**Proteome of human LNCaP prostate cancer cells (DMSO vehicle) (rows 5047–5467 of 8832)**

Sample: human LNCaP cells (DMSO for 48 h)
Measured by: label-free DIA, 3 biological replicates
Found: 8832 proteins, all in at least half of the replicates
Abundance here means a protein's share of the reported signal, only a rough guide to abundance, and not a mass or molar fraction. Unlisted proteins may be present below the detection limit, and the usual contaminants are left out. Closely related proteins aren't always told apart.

MICALL1 [Q8N3F8]: 16 ppm; SDCBP [O00560]: 16 ppm; NUS1 [Q96E22]: 16 ppm; IFIH1 [Q9BYX4]: 16 ppm; MRPS18C [Q9Y3D5]: 16 ppm; DNAJB2 [P25686]: 16 ppm; TTC13 [Q8NBP0]: 16 ppm; PPM1F [P49593]: 16 ppm; RCN3 [Q96D15]: 16 ppm; TANGO6 [Q9C0B7]: 16 ppm; SCAI [Q8N9R8]: 16 ppm; SERINC5 [Q86VE9]: 16 ppm; OGFRL1 [Q5TC84]: 16 ppm; MAGEA6 [P43360]: 16 ppm; TBXAS1 [P24557]: 16 ppm; RTL8A [Q9BWD3]: 16 ppm.
SPHK2 [Q9NRA0]: 16 ppm; ZC3H13 [Q5T200]: 16 ppm; NOVA2 [Q9UNW9]: 16 ppm; RBPJ [Q06330]: 16 ppm; PRKAB2 [O43741]: 16 ppm; N4BP1 [O75113]: 16 ppm; NUDT18 [Q6ZVK8]: 16 ppm; YIPF2 [Q9BWQ6]: 16 ppm; SRGAP2 [O75044]: 16 ppm; MSRA [Q9UJ68]: 16 ppm; ENO3 [P13929]: 16 ppm; CC2D1B [Q5T0F9]: 16 ppm; PTBP2 [Q9UKA9]: 16 ppm; TRIM32 [Q13049]: 16 ppm; MORC3 [Q14149]: 16 ppm; MYO1E [Q12965]: 16 ppm.
ERG28 [Q9UKR5]: 16 ppm; ANKLE2 [Q86XL3]: 16 ppm; ACTR6 [Q9GZN1]: 16 ppm; TASOR [Q9UK61]: 16 ppm; NABP2 [Q9BQ15]: 16 ppm; ZCCHC4 [Q9H5U6]: 16 ppm; UNG [P13051]: 16 ppm; MED8 [Q96G25]: 16 ppm; PXK [Q7Z7A4]: 16 ppm; GABARAP [O95166]: 16 ppm; CEBPZOS [A8MTT3]: 16 ppm; NOL8 [Q76FK4]: 16 ppm; SNRPF [P62306]: 16 ppm; HEXIM1 [O94992]: 16 ppm; ROGDI [Q9GZN7]: 16 ppm; PNPLA6 [Q8IY17]: 16 ppm.
SELENOT [P62341]: 16 ppm; USP18 [Q9UMW8]: 16 ppm; TMEM201 [Q5SNT2]: 16 ppm; MIS12 [Q9H081]: 16 ppm; TMEM131 [Q92545]: 16 ppm; SPPL2B [Q8TCT7]: 16 ppm; POLI [Q9UNA4]: 16 ppm; DCP2 [Q8IU60]: 16 ppm; COQ7 [Q99807]: 16 ppm; DNAJC17 [Q9NVM6]: 16 ppm; ZFTRAF1 [P0DTL6]: 16 ppm; SLC37A3 [Q8NCC5]: 16 ppm; HAUS2 [Q9NVX0]: 16 ppm; PYGL [P06737]: 16 ppm; RABL2B [Q9UNT1]: 16 ppm; ZNF595 [Q8IYB9]: 16 ppm.
TOR1B [O14657]: 16 ppm; YBEY [P58557]: 16 ppm; TELO2 [Q9Y4R8]: 16 ppm; TLK2 [Q86UE8]: 16 ppm; JUND [P17535]: 16 ppm; MED15 [Q96RN5]: 16 ppm; FANCA [O15360]: 16 ppm; KIAA0319L [Q8IZA0]: 16 ppm; CENPX [A8MT69]: 16 ppm; BCL7C [Q8WUZ0]: 16 ppm; MTFP1 [Q9UDX5]: 16 ppm; MRPL54 [Q6P161]: 16 ppm; INIP [Q9NRY2]: 16 ppm; TYW3 [Q6IPR3]: 16 ppm; DVL1 [O14640]: 16 ppm; AFG1L [Q8WV93]: 16 ppm.
VPS72 [Q15906]: 16 ppm; NCOA2 [Q15596]: 16 ppm; TRMT10A [Q8TBZ6]: 16 ppm; FAM111A [Q96PZ2]: 16 ppm; POLE [Q07864]: 16 ppm; BRWD1 [Q9NSI6]: 16 ppm; CNOT7 [Q9UIV1]: 16 ppm; TUT7 [Q5VYS8]: 16 ppm; FHIP1A [Q05DH4]: 16 ppm; USP3 [Q9Y6I4]: 16 ppm; CHPF [Q8IZ52]: 16 ppm; STX8 [Q9UNK0]: 16 ppm; BCAR1 [P56945]: 16 ppm; ABHD13 [Q7L211]: 16 ppm; ZNRF2 [Q8NHG8]: 16 ppm; LAMA5 [O15230]: 16 ppm.
SELENOO [Q9BVL4]: 16 ppm; TTF1 [Q15361]: 16 ppm; DGUOK [Q16854]: 16 ppm; PTPRJ [Q12913]: 16 ppm; BIRC5 [O15392]: 16 ppm; PTPN3 [P26045]: 16 ppm; ARHGAP8 [P85298]: 16 ppm; CHM [P24386]: 16 ppm; CRIPT [Q9P021]: 16 ppm; HDGFL3 [Q9Y3E1]: 15 ppm; ALG13 [Q9NP73]: 15 ppm; DNAJC16 [Q9Y2G8]: 15 ppm; ABL1 [P00519]: 15 ppm; MFSD3 [Q96ES6]: 15 ppm; ACSF2 [Q96CM8]: 15 ppm; POLG [P54098]: 15 ppm.
NDUFC2 [O95298]: 15 ppm; KBTBD7 [Q8WVZ9]: 15 ppm; EIF1B [O60739]: 15 ppm; CDCA7L [Q96GN5]: 15 ppm; CLMN [Q96JQ2]: 15 ppm; IKBKB [O14920]: 15 ppm; KDM4A [O75164]: 15 ppm; UGT8 [Q16880]: 15 ppm; NME6 [O75414]: 15 ppm; ARHGEF37 [A1IGU5]: 15 ppm; OSCP1 [Q8WVF1]: 15 ppm; ZC3HAV1L [Q96H79]: 15 ppm; VPS37B [Q9H9H4]: 15 ppm; DHRS13 [Q6UX07]: 15 ppm; CLK2 [P49760]: 15 ppm; SLC39A14 [Q15043]: 15 ppm.
PITPNM1 [O00562]: 15 ppm; SNAPC4 [Q5SXM2]: 15 ppm; KIF13B [Q9NQT8]: 15 ppm; FRK [P42685]: 15 ppm; PLEKHB1 [Q9UF11]: 15 ppm; UHRF2 [Q96PU4]: 15 ppm; GPCPD1 [Q9NPB8]: 15 ppm; GEMIN2 [O14893]: 15 ppm; PCM1 [Q15154]: 15 ppm; UBE2F [Q969M7]: 15 ppm; GLTP [Q9NZD2]: 15 ppm; CTNNAL1 [Q9UBT7]: 15 ppm; CUEDC2 [Q9H467]: 15 ppm; POT1 [Q9NUX5]: 15 ppm; AKT2 [P31751]: 15 ppm; TOPBP1 [Q92547]: 15 ppm.
XRCC3 [O43542]: 15 ppm; SENP8 [Q96LD8]: 15 ppm; HSPA12B [Q96MM6]: 15 ppm; ZWINT [O95229]: 15 ppm; RSRC2 [Q7L4I2]: 15 ppm; MED27 [Q6P2C8]: 15 ppm; SEMA3C [Q99985]: 15 ppm; SPECC1L [Q69YQ0]: 15 ppm; CEP41 [Q9BYV8]: 15 ppm; RECQL5 [O94762]: 15 ppm; SRCAP [Q6ZRS2]: 15 ppm; PLEKHA5 [Q9HAU0]: 15 ppm; PEX11G [Q96HA9]: 15 ppm; BNIP1 [Q12981]: 15 ppm; RNF145 [Q96MT1]: 15 ppm; USP34 [Q70CQ2]: 15 ppm.
PARP12 [Q9H0J9]: 15 ppm; HS2ST1 [Q7LGA3]: 15 ppm; ZHX2 [Q9Y6X8]: 15 ppm; LIMK2 [P53671]: 15 ppm; PITHD1 [Q9GZP4]: 15 ppm; HSCB [Q8IWL3]: 15 ppm; AKR1C3 [P42330]: 15 ppm; RPUSD4 [Q96CM3]: 15 ppm; ATAD2B [Q9ULI0]: 15 ppm; FBXL15 [Q9H469]: 15 ppm; MNAT1 [P51948]: 15 ppm; SPG11 [Q96JI7]: 15 ppm; RABGAP1L [Q5R372]: 15 ppm; TMX3 [Q96JJ7]: 15 ppm; MAN2B2 [Q9Y2E5]: 15 ppm; ZNF708 [P17019]: 15 ppm.
RB1CC1 [Q8TDY2]: 15 ppm; S100P [P25815]: 15 ppm; RAP2C [Q9Y3L5]: 15 ppm; HAUS4 [Q9H6D7]: 15 ppm; WDR20 [Q8TBZ3]: 15 ppm; BLTP3B [A0JNW5]: 15 ppm; CPLX1 [O14810]: 15 ppm; UBN2 [Q6ZU65]: 15 ppm; UBR3 [Q6ZT12]: 15 ppm; GLMP [Q8WWB7]: 15 ppm; CDC42EP4 [Q9H3Q1]: 15 ppm; NSMCE1 [Q8WV22]: 15 ppm; FBXO4 [Q9UKT5]: 15 ppm; FGGY [Q96C11]: 15 ppm; PCIF1 [Q9H4Z3]: 15 ppm; IRAK4 [Q9NWZ3]: 15 ppm.
ARMC8 [Q8IUR7]: 15 ppm; UNC13B [O14795]: 15 ppm; IGFBP2 [P18065]: 15 ppm; PACC1 [Q9H813]: 15 ppm; RINT1 [Q6NUQ1]: 15 ppm; TEDC1 [Q86SX3]: 15 ppm; RHOG [P84095]: 15 ppm; NAXD [Q8IW45]: 15 ppm; ACYP1 [P07311]: 15 ppm; COPRS [Q9NQ92]: 15 ppm; PUM2 [Q8TB72]: 15 ppm; MAGI3 [Q5TCQ9]: 15 ppm; SLC9A1 [P19634]: 15 ppm; MIGA1 [Q8NAN2]: 15 ppm; TAF2 [Q6P1X5]: 15 ppm; SDHAF3 [Q9NRP4]: 15 ppm.
ATP9B [O43861]: 15 ppm; SGSH [P51688]: 15 ppm; C18orf32 [Q8TCD1]: 15 ppm; CASZ1 [Q86V15]: 15 ppm; NFRKB [Q6P4R8]: 15 ppm; HMGCR [P04035]: 15 ppm; ZSWIM8 [A7E2V4]: 15 ppm; YIF1B [Q5BJH7]: 15 ppm; NEDD1 [Q8NHV4]: 14 ppm; CENPL [Q8N0S6]: 14 ppm; PROCR [Q9UNN8]: 14 ppm; OSBPL5 [Q9H0X9]: 14 ppm; KATNA1 [O75449]: 14 ppm; NFIB [O00712]: 14 ppm; C1orf43 [Q9BWL3]: 14 ppm; ZBED1 [O96006]: 14 ppm.
PRR12 [Q9ULL5]: 14 ppm; AMDHD2 [Q9Y303]: 14 ppm; ZNF281 [Q9Y2X9]: 14 ppm; DDHD2 [O94830]: 14 ppm; KDM5A [P29375]: 14 ppm; ZDHHC3 [Q9NYG2]: 14 ppm; SPECC1 [Q5M775]: 14 ppm; WDR41 [Q9HAD4]: 14 ppm; DIP2C [Q9Y2E4]: 14 ppm; RASSF3 [Q86WH2]: 14 ppm; PRSS8 [Q16651]: 14 ppm; PHKA1 [P46020]: 14 ppm; IFT56 [A0AVF1]: 14 ppm; EIF4ENIF1 [Q9NRA8]: 14 ppm; NR2F6 [P10588]: 14 ppm; CLSPN [Q9HAW4]: 14 ppm.
ZNF592 [Q92610]: 14 ppm; SYBU [Q9NX95]: 14 ppm; MPDZ [O75970]: 14 ppm; NCKIPSD [Q9NZQ3]: 14 ppm; AEBP2 [Q6ZN18]: 14 ppm; IMMP1L [Q96LU5]: 14 ppm; AKAP17A [Q02040]: 14 ppm; PLA2G6 [O60733]: 14 ppm; TMEM106B [Q9NUM4]: 14 ppm; BORCS6 [Q96GS4]: 14 ppm; XIAP [P98170]: 14 ppm; ULBP2 [Q9BZM5]: 14 ppm; DDX55 [Q8NHQ9]: 14 ppm; AMMECR1 [Q9Y4X0]: 14 ppm; IGSF8 [Q969P0]: 14 ppm; ATP11B [Q9Y2G3]: 14 ppm.
BOD1L1 [Q8NFC6]: 14 ppm; HMMR [O75330]: 14 ppm; UACA [Q9BZF9]: 14 ppm; ZFYVE9 [O95405]: 14 ppm; ELOVL6 [Q9H5J4]: 14 ppm; FGFRL1 [Q8N441]: 14 ppm; DCUN1D4 [Q92564]: 14 ppm; PSD4 [Q8NDX1]: 14 ppm; IFT81 [Q8WYA0]: 14 ppm; KAT8 [Q9H7Z6]: 14 ppm; HDHD2 [Q9H0R4]: 14 ppm; KIF14 [Q15058]: 14 ppm; DCP1B [Q8IZD4]: 14 ppm; GDF15 [Q99988]: 14 ppm; SUDS3 [Q9H7L9]: 14 ppm; INO80 [Q9ULG1]: 14 ppm.
RDH12 [Q96NR8]: 14 ppm; APTX [Q7Z2E3]: 14 ppm; MICAL1 [Q8TDZ2]: 14 ppm; SUPT7L [O94864]: 14 ppm; PITPNC1 [Q9UKF7]: 14 ppm; ATN1 [P54259]: 14 ppm; TMEM41A [Q96HV5]: 14 ppm; UBAC1 [Q9BSL1]: 14 ppm; GOLIM4 [O00461]: 14 ppm; ADGRE5 [P48960]: 14 ppm; ZNF579 [Q8NAF0]: 14 ppm; NKTR [P30414]: 14 ppm; ANTKMT [Q9BQD7]: 14 ppm; RABEP1 [Q15276]: 14 ppm; TRIM5 [Q9C035]: 14 ppm; ELL [P55199]: 14 ppm.
EPM2A [O95278]: 14 ppm; ISG20 [Q96AZ6]: 14 ppm; CUTC [Q9NTM9]: 14 ppm; ADAM9 [Q13443]: 14 ppm; CEP43 [O95684]: 14 ppm; CENPO [Q9BU64]: 14 ppm; MAP1LC3B2/MAP1LC3B [A6NCE7]: 14 ppm; NOCT [Q9UK39]: 14 ppm; BLTP2 [Q14667]: 14 ppm; NOM1 [Q5C9Z4]: 14 ppm; MELK [Q14680]: 14 ppm; PEX11A [O75192]: 14 ppm; SWAP70 [Q9UH65]: 14 ppm; POLR3K [Q9Y2Y1]: 14 ppm; IFIT5 [Q13325]: 14 ppm; UGT1A6 [P19224]: 14 ppm.
GMEB2 [Q9UKD1]: 14 ppm; SPATS2 [Q86XZ4]: 14 ppm; PFKFB4 [Q16877]: 14 ppm; SEPTIN10 [Q9P0V9]: 14 ppm; PLD2 [O14939]: 14 ppm; ARHGAP32 [A7KAX9]: 14 ppm; GNPTG [Q9UJJ9]: 14 ppm; CYB5R2 [Q6BCY4]: 14 ppm; KHDRBS3 [O75525]: 14 ppm; WWC1 [Q8IX03]: 14 ppm; ASF1A [Q9Y294]: 14 ppm; ZC3H18 [Q86VM9]: 14 ppm; GUCY1A1 [Q02108]: 14 ppm; TRPS1 [Q9UHF7]: 14 ppm; RAD9A [Q99638]: 14 ppm; GGNBP2 [Q9H3C7]: 14 ppm.
ATP7A [Q04656]: 14 ppm; FBH1 [Q8NFZ0]: 14 ppm; IFT74 [Q96LB3]: 14 ppm; SPATS2L [Q9NUQ6]: 14 ppm; MND1 [Q9BWT6]: 14 ppm; CLK3 [P49761]: 14 ppm; CNST [Q6PJW8]: 14 ppm; MAGEF1 [Q9HAY2]: 14 ppm; TRAPPC12 [Q8WVT3]: 14 ppm; BTN3A3 [O00478]: 14 ppm; ELOA [Q14241]: 14 ppm; GON4L [Q3T8J9]: 14 ppm; RLN1 [P04808]: 14 ppm; ANKRD13D [Q6ZTN6]: 14 ppm; ZNHIT6 [Q9NWK9]: 14 ppm; NUF2 [Q9BZD4]: 14 ppm.
PDZD11 [Q5EBL8]: 14 ppm; GET1 [O00258]: 14 ppm; APOBEC3F [Q8IUX4]: 14 ppm; ANO6 [Q4KMQ2]: 14 ppm; RNF220 [Q5VTB9]: 14 ppm; AGAP1 [Q9UPQ3]: 14 ppm; CYLD [Q9NQC7]: 13 ppm; TMEM209 [Q96SK2]: 13 ppm; GOLGA1 [Q92805]: 13 ppm; MALT1 [Q9UDY8]: 13 ppm; C9orf72 [Q96LT7]: 13 ppm; CYBC1 [Q9BQA9]: 13 ppm; GPALPP1 [Q8IXQ4]: 13 ppm; GID4 [Q8IVV7]: 13 ppm; TRIM36 [Q9NQ86]: 13 ppm; PRPF40B [Q6NWY9]: 13 ppm.
PPP1R21 [Q6ZMI0]: 13 ppm; TREX1 [Q9NSU2]: 13 ppm; FAM20B [O75063]: 13 ppm; APEX2 [Q9UBZ4]: 13 ppm; DROSHA [Q9NRR4]: 13 ppm; RBM6 [P78332]: 13 ppm; KIF16B [Q96L93]: 13 ppm; R3HDM1 [Q15032]: 13 ppm; ZBTB33 [Q86T24]: 13 ppm; DMAC2L [Q99766]: 13 ppm; OMA1 [Q96E52]: 13 ppm; TBCK [Q8TEA7]: 13 ppm; C8orf33 [Q9H7E9]: 13 ppm; PLPP1 [O14494]: 13 ppm; NOPCHAP1 [Q8N5I9]: 13 ppm; CAMSAP1 [Q5T5Y3]: 13 ppm.
EOGT [Q5NDL2]: 13 ppm; TBC1D13 [Q9NVG8]: 13 ppm; C6orf89 [Q6UWU4]: 13 ppm; DHX34 [Q14147]: 13 ppm; KCTD21 [Q4G0X4]: 13 ppm; CHMP6 [Q96FZ7]: 13 ppm; SLCO4A1 [Q96BD0]: 13 ppm; SLC38A10 [Q9HBR0]: 13 ppm; TMEM242 [Q9NWH2]: 13 ppm; CDCA8 [Q53HL2]: 13 ppm; NAV2 [Q8IVL1]: 13 ppm; CAMLG [P49069]: 13 ppm; SLC44A2 [Q8IWA5]: 13 ppm; ZFAND6 [Q6FIF0]: 13 ppm; DNAJC1 [Q96KC8]: 13 ppm; COX11 [Q9Y6N1]: 13 ppm.
SUPT3H [O75486]: 13 ppm; SENP6 [Q9GZR1]: 13 ppm; FLCN [Q8NFG4]: 13 ppm; RETREG1 [Q9H6L5]: 13 ppm; SAP130 [Q9H0E3]: 13 ppm; BET1L [Q9NYM9]: 13 ppm; MED19 [A0JLT2]: 13 ppm; ZNF770 [Q6IQ21]: 13 ppm; CRIP2 [P52943]: 13 ppm; CDC7 [O00311]: 13 ppm; YIPF6 [Q96EC8]: 13 ppm; TNK2 [Q07912]: 13 ppm; CREM [Q03060]: 13 ppm; SNX14 [Q9Y5W7]: 13 ppm; APOL2 [Q9BQE5]: 13 ppm; ORMDL2 [Q53FV1]: 13 ppm.
GTSE1 [Q9NYZ3]: 13 ppm; PHF2 [O75151]: 13 ppm; MAU2 [Q9Y6X3]: 13 ppm; ARHGEF11 [O15085]: 13 ppm; GAS2L1 [Q99501]: 13 ppm; RAB2B [Q8WUD1]: 13 ppm; RIOK1 [Q9BRS2]: 13 ppm; OTULINL [Q9NUU6]: 13 ppm; EFNA5 [P52803]: 13 ppm; C3orf38 [Q5JPI3]: 13 ppm; SELENOF [O60613]: 13 ppm; TUBGCP6 [Q96RT7]: 13 ppm; NMRK1 [Q9NWW6]: 13 ppm; WBP4 [O75554]: 13 ppm; PDLIM2 [Q96JY6]: 13 ppm; ERCC6 [Q03468]: 13 ppm.
JPH1 [Q9HDC5]: 13 ppm; TLE1 [Q04724]: 13 ppm; SMARCAD1 [Q9H4L7]: 13 ppm; SLC25A26 [Q70HW3]: 13 ppm; SLAIN1 [Q8ND83]: 13 ppm.